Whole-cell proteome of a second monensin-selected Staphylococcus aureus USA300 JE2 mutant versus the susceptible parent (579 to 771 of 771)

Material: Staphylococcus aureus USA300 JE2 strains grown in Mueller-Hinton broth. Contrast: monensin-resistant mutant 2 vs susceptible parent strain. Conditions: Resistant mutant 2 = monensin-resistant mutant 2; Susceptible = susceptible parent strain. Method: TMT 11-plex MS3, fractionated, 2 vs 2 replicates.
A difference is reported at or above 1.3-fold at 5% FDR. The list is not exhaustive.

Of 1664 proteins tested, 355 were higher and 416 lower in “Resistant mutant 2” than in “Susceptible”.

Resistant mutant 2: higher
Putative pyridoxal phosphate-dependent acyltransferase (SAOUHSC_00532): 1.4×, q=0.0008; Large ribosomal subunit protein uL18 (rplR): 1.4×, q=0.002; SHSP domain-containing protein (SAOUHSC_02670): 1.4×, q=0.0007; THUMP domain-containing protein (SAOUHSC_01460): 1.4×, q=0.001; Large ribosomal subunit protein bL12 (rplL): 1.4×, q=0.0007; Small ribosomal subunit protein uS11 (rpsK): 1.4×, q=0.0007; Probable inorganic carbon transporter subunit DabA (dabA): 1.3×, q=0.003; Glyceraldehyde-3-phosphate dehydrogenase (SAOUHSC_01794): 1.3×, q=0.002; Chorismate_bind domain-containing protein (SAOUHSC_00723): 1.3×, q=0.001; Epoxyqueuosine reductase (queG): 1.3×, q=0.001; Lactonase drp35 (drp35): 1.3×, q=0.001; UPF0298 protein SAOUHSC_01072 (SAOUHSC_01072): 1.3×, q=0.0008; Pseudouridine synthase (SAOUHSC_01163): 1.3×, q=0.002; Acetate kinase (ackA): 1.3×, q=0.0008; NDxxF motif lipoprotein (SAOUHSC_00362): 1.3×, q=0.0008; Large ribosomal subunit protein bL17 (rplQ): 1.3×, q=0.0009; Large ribosomal subunit protein uL14 (rplN): 1.3×, q=0.0008; Uncharacterized protein (SAOUHSC_01318): 1.3×, q=0.001; RNA methyltransferase, TrmA family, putative (SAOUHSC_02113): 1.3×, q=0.0008; S-adenosylmethionine:tRNA ribosyltransferase-isomerase (queA): 1.3×, q=0.0008; Dephospho-CoA kinase (coaE): 1.3×, q=0.0008; Preprotein translocase, YajC subunit (SAOUHSC_01747): 1.3×, q=0.0008; Large ribosomal subunit protein bL21 (rplU): 1.3×, q=0.001.
Dynamin N-terminal domain-containing protein (SAOUHSC_01455): 1.3×, q=0.002; Beta-ketoacyl-[acyl-carrier-protein] synthase III (fabH): 1.3×, q=0.002; PTS system MurNAc-GlcNAc-specific EIIBC component (SAOUHSC_00158): 1.3×, q=0.002; Large ribosomal subunit protein bL27 (rpmA): 1.3×, q=0.0008; Large ribosomal subunit protein uL3 (rplC): 1.3×, q=0.0008; Large ribosomal subunit protein uL1 (rplA): 1.3×, q=0.0008; Cytosolic protein (SAOUHSC_02014): 1.3×, q=0.03; Pyruvate dehydrogenase E1 component subunit alpha (pdhA): 1.3×, q=0.0009; Purine nucleoside phosphorylase DeoD-type (deoD): 1.3×, q=0.001; Pyruvate carboxylase (SAOUHSC_01064): 1.3×, q=0.001; ABC-2 type transporter transmembrane domain-containing protein (SAOUHSC_00250): 1.3×, q=0.004; Pyruvate dehydrogenase complex, E1 component, pyruvate dehydrogenase beta subunit, putative (SAOUHSC_01041): 1.3×, q=0.0009; tRNA-specific adenosine deaminase (tadA): 1.3×, q=0.001; Ala_racemase_N domain-containing protein (SAOUHSC_02433): 1.3×, q=0.01; Adenylate kinase (adk): 1.3×, q=0.0009; Peptide deformylase (def): 1.3×, q=0.0009; Protein translocase subunit SecG (SAOUHSC_00801): 1.3×, q=0.0009; Putative competence-damage inducible protein (cinA): 1.3×, q=0.0009; Pyridoxal 5'-phosphate synthase subunit PdxS (pdxS): 1.3×, q=0.0009; SpoU_sub_bind domain-containing protein (SAOUHSC_01091): 1.3×, q=0.0009; Exodeoxyribonuclease 7 large subunit (xseA): 1.3×, q=0.0009; Phosphoglucomutase (pgcA): 1.3×, q=0.0009; Lipoate--protein ligase (SAOUHSC_00308): 1.3×, q=0.0009.
Bcr/CflA family efflux transporter (SAOUHSC_02633): 1.3×, q=0.003; Putative cysteine ligase BshC (bshC): 1.3×, q=0.001; ATP synthase epsilon chain (atpC): 1.3×, q=0.006; Cysteine synthase (SAOUHSC_00488): 1.3×, q=0.001; Large ribosomal subunit protein uL5 (rplE): 1.3×, q=0.001; HTH_40 domain-containing protein (SAOUHSC_01503): 1.3×, q=0.001; Class I SAM-dependent methyltransferase (SAOUHSC_02245): 1.3×, q=0.003; Sensor protein kinase HptS (hptS): 1.3×, q=0.001; Small ribosomal subunit protein uS5 (rpsE): 1.3×, q=0.001; Nitric oxide synthase oxygenase (SAOUHSC_02134): 1.3×, q=0.001; Type-1 mutarotase (SAOUHSC_02614): 1.3×, q=0.001; Succinate--CoA ligase (sucD): 1.3×, q=0.001; DNA topoisomerase 3 (topB): 1.3×, q=0.001; Glucokinase (SAOUHSC_01646): 1.3×, q=0.001; Small ribosomal subunit protein bS16 (rpsP): 1.3×, q=0.001; Probable DNA-directed RNA polymerase subunit delta (rpoE): 1.3×, q=0.001; NAD-dependent protein deacetylase (cobB): 1.3×, q=0.001; Orthopoxovirus protein, PF05708 family (SAOUHSC_00822): 1.3×, q=0.001; Nudix hydrolase domain-containing protein (SAOUHSC_01913): 1.3×, q=0.001; tRNA (guanine-N(7)-)-methyltransferase (trmB): 1.3×, q=0.001.

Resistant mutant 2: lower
Bcr/CflA family efflux transporter (SAOUHSC_02725): 1.6×, q=0.0008; AHS2 domain-containing protein (SAOUHSC_01711): 1.6×, q=0.0002; Uncharacterized protein (SAOUHSC_00806): 1.5×, q=0.0003; Processive diacylglycerol beta-glucosyltransferase (ugtP): 1.5×, q=0.0006; Uncharacterized protein (SAOUHSC_00244): 1.5×, q=0.0002; YflT domain-containing protein (SAOUHSC_00371): 1.5×, q=0.0002; Tyrosine recombinase XerD (xerD): 1.5×, q=0.0002; Protein from nitrogen regulatory protein P-II (GLNB) family (SAOUHSC_00452): 1.5×, q=0.0006; SigmaB regulation protein RsbU, putative (SAOUHSC_02302): 1.5×, q=0.0002; Divalent metal cation transporter (SAOUHSC_01707): 1.5×, q=0.0002; UDP-N-acetylglucosamine--peptide N-acetylglucosaminyltransferase stabilizing protein GtfB (gtfB): 1.5×, q=0.0003; Pyrroline-5-carboxylate reductase (proC): 1.5×, q=0.002; Cell cycle protein GpsB (gpsB): 1.5×, q=0.0004; Sucrose-6-phosphate hydrolase (SAOUHSC_02268): 1.5×, q=0.0002; Abhydrolase_2 domain-containing protein (SAOUHSC_02824): 1.5×, q=0.001; MurR/RpiR family transcriptional regulator (SAOUHSC_00297): 1.5×, q=0.0003; Rhodanese domain-containing protein (SAOUHSC_01874): 1.5×, q=0.004; ATP-dependent helicase/nuclease subunit A (addA): 1.5×, q=0.0003; Transcriptional regulator, lysR family, putative (SAOUHSC_00434): 1.5×, q=0.001; ClpXP adapter protein SpxH (spxH): 1.5×, q=0.0003; TRAM domain-containing protein (SAOUHSC_00508): 1.5×, q=0.0003; Aldo_ket_red domain-containing protein (SAOUHSC_01907): 1.5×, q=0.0003; Tryptophan synthase beta chain (trpB): 1.5×, q=0.0004; Uncharacterized lipoprotein SAOUHSC_00405 (SAOUHSC_00405): 1.5×, q=0.0003; PTS system lactose-specific EIIA component (SAOUHSC_02451): 1.5×, q=0.0004.
DivIVA domain-containing protein (SAOUHSC_01158): 1.5×, q=0.0003; N-acetyltransferase domain-containing protein (SAOUHSC_02827): 1.5×, q=0.0003; tRNA-specific 2-thiouridylase MnmA (mnmA): 1.5×, q=0.0003; Global transcriptional regulator Spx (spx): 1.5×, q=0.004; TPR_REGION domain-containing protein (SAOUHSC_01724): 1.5×, q=0.0003; UvrABC system protein C (uvrC): 1.5×, q=0.0003; Putative acetyltransferase SAOUHSC_00995 (SAOUHSC_00995): 1.5×, q=0.0005; Peptidase_M16_C domain-containing protein (SAOUHSC_01255): 1.5×, q=0.0003; Anthranilate synthase component I (SAOUHSC_01366): 1.5×, q=0.0006; NUDIX domain protein (SAOUHSC_01593): 1.5×, q=0.009; Uncharacterized protein SAOUHSC_00997 (SAOUHSC_00997): 1.5×, q=0.0003; Aminoacyltransferase FemB (femB): 1.5×, q=0.0003; Glyoxalase-like_dom domain-containing protein (SAOUHSC_02529): 1.5×, q=0.0003; S-ribosylhomocysteine lyase (luxS): 1.5×, q=0.0006; AAA_27 domain-containing protein (SAOUHSC_01974): 1.4×, q=0.0003; Probable cysteine desulfurase (SAOUHSC_00849): 1.4×, q=0.0003; ZT_dimer domain-containing protein (SAOUHSC_02704): 1.4×, q=0.0004; Putative 4-diphosphocytidyl-2-C-methyl-D-erythritol kinase (SAOUHSC_00466): 1.4×, q=0.0004; Signal transduction histidine-protein kinase ArlS (arlS): 1.4×, q=0.0004; Staphylococcal secretory antigen ssaA2 (ssaA2): 1.4×, q=0.005; PTS system, glucose-specific IIBC component, putative (SAOUHSC_00209): 1.4×, q=0.002; Phosphoglycerate mutase family protein (SAOUHSC_00359): 1.4×, q=0.0004; Lipoprotein (SAOUHSC_01180): 1.4×, q=0.001; Amino acid ABC transporter, permease protein, putative (SAOUHSC_00732): 1.4×, q=0.0004; Iron-sulfur cluster assembly SufBD family protein SAOUHSC_00851 (SAOUHSC_00851): 1.4×, q=0.0004.
SigmaB regulation protein RsbU, putative (SAOUHSC_02301): 1.4×, q=0.0004; Low temperature requirement protein A (SAOUHSC_00335): 1.4×, q=0.0004; FAD-containing oxidoreductase (SAOUHSC_00581): 1.4×, q=0.0007; Pyridoxal phosphate homeostasis protein (SAOUHSC_01153): 1.4×, q=0.0005; AI-2E family transporter (SAOUHSC_01358): 1.4×, q=0.0004; HTH dtxR-type domain-containing protein (SAOUHSC_00638): 1.4×, q=0.002; HTH gntR-type domain-containing protein (SAOUHSC_02155): 1.4×, q=0.0004; Glutamate racemase (murI): 1.4×, q=0.0004; YggT family protein (SAOUHSC_01155): 1.4×, q=0.003; 5_nucleotid_C domain-containing protein (SAOUHSC_00960): 1.4×, q=0.0005; ABC transporter domain protein (SAOUHSC_00731): 1.4×, q=0.0005; Arginine--tRNA ligase (argS): 1.4×, q=0.0005; Deacetylase sirtuin-type domain-containing protein (SAOUHSC_00307): 1.4×, q=0.0007; HD domain-containing protein (SAOUHSC_00774): 1.4×, q=0.0007; Glutamate--tRNA ligase (gltX): 1.4×, q=0.0005; bPH_2 domain-containing protein (SAOUHSC_02307): 1.4×, q=0.0005; DUF1934 family protein (SAOUHSC_00610): 1.4×, q=0.001; Aldo_ket_red domain-containing protein (SAOUHSC_01594): 1.4×, q=0.0007; Acyl-CoA synthetase (SAOUHSC_02929): 1.4×, q=0.0005; YtxH domain-containing protein (SAOUHSC_02096): 1.4×, q=0.001; Uncharacterized protein (SAOUHSC_00408): 1.4×, q=0.003; Trans-sulfuration enzyme family protein, putative (SAOUHSC_00422): 1.4×, q=0.002; Aminotran_5 domain-containing protein (SAOUHSC_01832): 1.4×, q=0.005; Epimerase/dehydratase, putative (SAOUHSC_02737): 1.4×, q=0.0006; Ribonuclease R (rnr): 1.4×, q=0.003.
DUF402 domain-containing protein (SAOUHSC_00678): 1.4×, q=0.0006; Fido domain-containing protein (SAOUHSC_01706): 1.4×, q=0.001; GTP pyrophosphokinase, putative (SAOUHSC_00942): 1.4×, q=0.0006; AHS1 domain-containing protein (SAOUHSC_00726): 1.4×, q=0.002; DUF4176 domain-containing protein (SAOUHSC_02905): 1.4×, q=0.0009; Putative 2-hydroxyacid dehydrogenase SAOUHSC_02577 (SAOUHSC_02577): 1.4×, q=0.0006; GMP synthase [glutamine-hydrolyzing] (guaA): 1.4×, q=0.0007; Peptide methionine sulfoxide reductase MsrA 1 (msrA1): 1.4×, q=0.0007; Fe/B12 periplasmic-binding domain-containing protein (SAOUHSC_02554): 1.4×, q=0.0009; Methionyl-tRNA formyltransferase (fmt): 1.4×, q=0.0007; UDP-N-acetylglucosamine--peptide N-acetylglucosaminyltransferase GtfA subunit (gtfA): 1.4×, q=0.0007; Gluconeogenesis factor (SAOUHSC_00788): 1.4×, q=0.0007; Aminoacyltransferase FemA (femA): 1.4×, q=0.005; DNA helicase (SAOUHSC_00730): 1.4×, q=0.0007; Transcriptional regulatory protein WalR (walR): 1.4×, q=0.0007; N-acetyltransferase domain-containing protein (SAOUHSC_01847): 1.4×, q=0.01; 1-(5-phosphoribosyl)-5-[(5-phosphoribosylamino)methylideneamino] imidazole-4-carboxamide isomerase (hisA): 1.3×, q=0.02; UDP-N-acetylmuramoylalanine--D-glutamate ligase (murD): 1.3×, q=0.0008; VWFA domain-containing protein (SAOUHSC_01412): 1.3×, q=0.0008; Uncharacterized protein (SAOUHSC_00085): 1.3×, q=0.002; GAF domain-containing protein (SAOUHSC_02677): 1.3×, q=0.002; HTH-type transcriptional regulator NorG (SAOUHSC_00497): 1.3×, q=0.003; Pantothenate synthetase (panC): 1.3×, q=0.0008; Choline transporter, putative (SAOUHSC_02937): 1.3×, q=0.004; Staphyloferrin A synthase (sfnaB): 1.3×, q=0.0008.
Putative multidrug export ATP-binding/permease protein SAOUHSC_02003 (SAOUHSC_02003): 1.3×, q=0.0008; Bifunctional metallophosphatase/5'-nucleotidase (SAOUHSC_00107): 1.3×, q=0.0008; dITP/XTP pyrophosphatase (SAOUHSC_01107): 1.3×, q=0.001; Na+/H+ antiporter, putative (SAOUHSC_02601): 1.3×, q=0.005; Uncharacterized protein SAOUHSC_00172 (SAOUHSC_00172): 1.3×, q=0.001; Probable transglycosylase IsaA (isaA): 1.3×, q=0.008; Transcriptional regulator, MarR family (SAOUHSC_02636): 1.3×, q=0.0009; GAF domain protein (SAOUHSC_01828): 1.3×, q=0.0009; Sensor protein kinase WalK (walK): 1.3×, q=0.0009; UPF0291 protein SAOUHSC_01336 (SAOUHSC_01336): 1.3×, q=0.007; 30S ribosomal protein S1 (SAOUHSC_01493): 1.3×, q=0.0009; Zinc-type alcohol dehydrogenase-like protein (SAOUHSC_02445): 1.3×, q=0.007; UPF0637 protein SAOUHSC_01054 (SAOUHSC_01054): 1.3×, q=0.0009; Surface protein F (sasF): 1.3×, q=0.01; SBP_bac_5 domain-containing protein (SAOUHSC_00170): 1.3×, q=0.004; Tyrosine recombinase XerC (xerC): 1.3×, q=0.001; UDP-N-acetylglucosamine--N-acetylmuramyl-(pentapeptide) pyrophosphoryl-undecaprenol N-acetylglucosamine transferase (murG): 1.3×, q=0.001; Urocanate hydratase (hutU): 1.3×, q=0.009; Putative 5'(3')-deoxyribonucleotidase (SAOUHSC_00734): 1.3×, q=0.003; Shikimate kinase (aroK): 1.3×, q=0.001; MurR/RpiR family transcriptional regulator (SAOUHSC_02589): 1.3×, q=0.03; Pur operon repressor (SAOUHSC_00467): 1.3×, q=0.002; Metallophos domain-containing protein (SAOUHSC_01975): 1.3×, q=0.001; Transcriptional regulator, GntR family, putative (SAOUHSC_00096): 1.3×, q=0.004; Fibronectin binding protein B, putative (SAOUHSC_02802): 1.3×, q=0.02.
Iron-sulfur cluster regulator IscR (SAOUHSC_01732): 1.3×, q=0.004; LexA repressor (lexA): 1.3×, q=0.001.